nagB – Glucosamine-6-phosphate deaminase in Flavobacterium johnsoniae [A5FAF3]

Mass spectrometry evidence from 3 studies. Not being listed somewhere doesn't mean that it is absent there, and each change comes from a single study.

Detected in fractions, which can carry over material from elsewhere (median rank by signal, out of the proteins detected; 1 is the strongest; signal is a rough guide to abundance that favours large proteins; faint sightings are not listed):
• cultured cells, soluble fraction — no. 46 of 2400 (1 study)
• cultured cells, culture medium — no. 67 of 1200 (1 study)
• cultured cells, membranes — no. 190 of 1700 (2 studies, 120 to 250)
• cultured cells, outer membrane — no. 220 of 1800 (1 study)